**At2g43580 – Endochitinase At2g43580 in Arabidopsis thaliana**

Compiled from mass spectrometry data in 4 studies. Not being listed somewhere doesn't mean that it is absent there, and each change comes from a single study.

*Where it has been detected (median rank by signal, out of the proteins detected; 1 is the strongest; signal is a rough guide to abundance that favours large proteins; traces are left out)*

  seed: rank 2000 of 7800 (1 study)

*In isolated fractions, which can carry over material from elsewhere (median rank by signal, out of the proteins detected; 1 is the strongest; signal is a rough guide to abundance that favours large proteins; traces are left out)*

  leaf apoplast, apoplastic fluid (Arabidopsis thaliana with Albugo candida): rank 190 of 2000 (1 study)
  seed, polysomes: rank 900 of 6400 (1 study)
  seed, monosomes: rank 1700 of 5900 (1 study)

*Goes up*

  Albugo candida Nc2 infection (10 days) vs uninfected, in apoplastic fluid from leaves of Arabidopsis thaliana: 64x (n=3)
  Cvi-0 vs Col-0, imbibed seeds, monosomal fraction, in seeds of Arabidopsis thaliana accession Cvi-0 vs seeds of Arabidopsis thaliana accession Col-0: 5.3x (n=3)
  Cvi-0 vs Col-0, imbibed seeds, polysomal fraction, in seeds of Arabidopsis thaliana accession Cvi-0 vs seeds of Arabidopsis thaliana accession Col-0: 4.2x (n=3)
  nitrogen starvation vs control with nitrogen, in atg5 knockout, in Arabidopsis thaliana plants: quantified only in atg5 N starvation (n=4)